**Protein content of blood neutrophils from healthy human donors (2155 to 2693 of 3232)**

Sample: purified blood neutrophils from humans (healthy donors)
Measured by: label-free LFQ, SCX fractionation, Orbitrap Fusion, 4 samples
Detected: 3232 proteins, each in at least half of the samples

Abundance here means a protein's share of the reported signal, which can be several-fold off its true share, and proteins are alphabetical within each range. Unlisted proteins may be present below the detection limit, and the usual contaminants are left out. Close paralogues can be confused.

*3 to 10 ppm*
A1BG
ABHD10
ABHD16A
ABHD5
ACAD9
ACADS
ACO1
ACOT9
ACSL3
ACSS2
ACTR10
AGK
AKT1
AKT2
ANXA2/ANXA2P2
AOC1
APIP
APOC3
APOL2
ARAP3
ARFGAP1
ARFGAP2
ARFIP1
ARHGAP17
ARHGAP18
ARHGAP26
ARHGAP27
ARID1A
ARID3A
ARL1
ARL6IP6
ARLN
ARMC8
ARMH3
ARRB1
ARRDC1
ARSB
ASRGL1
ATAD3A
ATG4B
ATXN3
AUP1
B4GALT1
BACH1
BDH1
BIRC6
BLOC1S1
BOD1L1
BRCC3
BRD3
BTF3L4
C11orf54
CALU
CAMK1D
CAPN7
CAPRIN1
CASP10
CBX5
CCDC9
CCNY
CCZ1/CCZ1B
CD200R1
CD300LF
CD46
CDC73
CDK11A/CDK11B
CEBPE
CEP170
CEP43
CES1
CHID1
CHKB
CHORDC1
CHUK
CIAO2A
CISD2
CLEC4D
CLPTM1
CLU
CNBP
COMMD2
CPSF1
CREBBP
CRYL1
CRYZ
CSGALNACT2
CSNK2B
CSTF3
CTSH
CUL4A
CWF19L1
CXorf38
CYBRD1
CYLD
CYRIA
DAGLB
DDAH1
DDAH2
DDI2
DENND1C
DENND4A
DGAT1
DGKZ
DGLUCY
DHX38
DLGAP4
DNASE1L1
DNPH1
DOCK10
DPF2
DPP9
DSTN
DTX3L
DUSP23
DYNLT1
EDC4
EIF4G3
EIF5B
EIPR1
ELOVL1
EML3
ENPP4
EPN1
ERBIN
ERGIC1
ERMP1
EXOC1
EXOC6
EXOC8
FAF1
FAS
FBXO6
FGB
FGFR1OP2
FHL3
FIS1
FMR1
FPGT
FUCA1
FUCA2
FXR1
G3BP1
GABPA
GALC
GALE
GALK2
GALNT1
GALT
GAS7
GATAD2A
GBF1
GBP2
GDAP2
GET4
GGA3
GGPS1
GLIPR1
GMDS
GMPR2
GMPS
GNPAT
GOLGA2
GOLGA3
GOLPH3
GORASP2
GPCPD1
GPD1L
HACD4
HBS1L
HDAC2
HDDC2
HDLBP
HEATR5B
HECTD3
HIBCH
HIF1AN
HINT3
HMGCL
HNRNPLL
HSP90AB4P
HSPA4L
HTATSF1
IAH1
ICAM1
IDE
IDH3A
IER3IP1
IFIT2
IFT25
IGSF6
IK
IKBKB
IL17RA
IL1RN
INHBA
IQSEC1
IRAK4
IRF3
ISG15
ISG20
ITCH
ITGB1
ITM2B
IVNS1ABP
KDELR1/KDELR2
KDM3B
KIF13A
KIF21B
KIF2A
KTN1
LACTB
LEMD2
LEMD3
LILRA2
LILRA6
LIPE
LMBRD1
LMTK2
LNPEP
LPCAT1
LSM1
LSM14A
LSM4
LUC7L3
LY75
MAP2K4
MAP3K5
MAP4K2
MAX
MBD1
MBD2
MBOAT2
MBP
MCTP2
MEGF9
MFSD1
MGAT1
MGST2
MIEN1
MPI
MTARC1
MTCH2
MTOR
MTREX
MVB12B
MYG1
NAGA
NASP
NAT1
NBAS
NCLN
NDE1
NDUFA10
NDUFA12
NDUFA5
NDUFA9
NDUFAB1
NDUFB6
NDUFS3
NDUFS4
NDUFV2
NECAP2
NELFB
NELFCD
NFE2
NFKB2
NFYA
NFYC
NLRX1
NMNAT1
NPL
NRDC
NSUN2
NT5C3A
NT5DC1
NUBP2
NUDT2
NUP107
NUP54
NUP62
NUP88
NXF1
OGT
ORM2
OSBPL9
OSCAR
OXER1
PAFAH1B3
PANK4
PARP10
PARP9
PCBD1
PCYOX1L
PDCD4
PDCD5
PDHX
PDXDC1
PELO
PEX11B
PEX19
PFDN4
PFKFB4
PGGT1B
PGRMC1
PHF5A
PHOSPHO1
PIGK
PIGS
PIK3C3
PIK3CG
PIK3R4
PILRA
PIP4K2B
PIP4P1
PLGRKT
PMVK
POLDIP3
PPFIA1
PPIH
PPIL3
PPP1CC
PPP3CB
PRDX4
PREB
PRKAB1
PRKD2
PRKRA
PRP4K
PRPF3
PRPF31
PRRC1
PRRC2C
PRSS57
PSMB5
PTEN
PTGR1
PTP4A2/PTP4A1
PXK
Q6ZSR9 Uncharacterized protein FLJ45252
QNG1
RAB19
RAB33A
RABGAP1L
RABGGTA
RAVER1
RBBP5
RBM15
RBM22
RBM4/RBM4B
RBMS1
RBPJ
RENBP
RGS18
RHOF
RHOT2
RIC8A
RNASEH2A
RNASEH2B
RNASEH2C
RNASEL
RNF20
RNF31
RPL10
RPL13
RPL15
RPS28
RPS6KA2
RTF1
SAMM50
SAMSN1
SAR1B
SART1
SBF1
SCAF11
SCAMP3
SCRN1
SCRN2
SDF2L1
SEC24B
SEC61G
SEH1L
SF3B6
SGPL1
SGTA
SH2D3C
SHOC2
SIGLEC14
SIN3A
SIPA1L1
SKIC2
SKIC3
SLC12A9
SLC25A10
SLC25A40
SLC25A6/SLC25A4
SLC27A3
SLC35F6
SLMAP
SMAD2
SMARCB1
SMARCD2
SMPD4
SNAP29
SNF8
SNRNP40
SNRPC
SON
SOS2
SOWAHD
SP3
SPAG9
SPART
SPAST
SPRYD4
SPTA1
SPTLC1
STAM2
STAMBP
STRIP1
STRN3
STX10
STX8
SUPT6H
SYNE3
SYNJ1
SYNRG
TACC1
TAF15
TANGO2
TARM1
TBC1D1
TBC1D10B
TBC1D2
TBC1D24
TBCC
TBL1XR1
TCEA1
TERF2IP
TESC
TFAM
TFEB
TFG
TGOLN2
THOP1
THUMPD1
TIMM13
TLE3
TM9SF3
TMC8
TMEM120A
TMEM154
TMUB1
TMUB2
TMX3
TNFRSF1B
TOMM22
TP53RK
TRA2A
TRAFD1
TRAPPC1
TRAPPC11
TRAPPC12
TRAPPC2L
TRAPPC4
TRAPPC5
TRAPPC6B
TRAPPC9
TRIOBP
TRIR
TRNT1
TRRAP
TUBG1/TUBG2
TUBGCP3
TXNDC12
UBAP2L
UBE4A
UBL3
UBQLN2
UBTF
UBXN1
UBXN4
UBXN7
UPP1
USP3
USP39
VAC14
VKORC1L1
VPS13C
VPS37A
VPS41
VPS51
VPS52
WASHC2C
WBP11
WDR5
WDR82
WDR91
WIPI2
WWP2
XPO6
XRCC1
XRCC4
YLPM1
ZC3H11A
ZC3H15
ZC3H18
ZFYVE16
ZFYVE26
ZRANB2
ZW10
ZZEF1

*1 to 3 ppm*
ACOT1/ACOT2
ALG2
CEACAM4
CMTR1
COPS8
COX7A2L
CTPS2
CYP20A1
DCTN6
DNPEP
FHOD1
HTT
HYPK
INTS1
MPG
NIF3L1
NIN
PLAU
PLS1
SEMA4D
SERPINC1
SLC9A1
SNX17
SYMPK
TNFSF13
TTPAL
TUBB8
UBXN6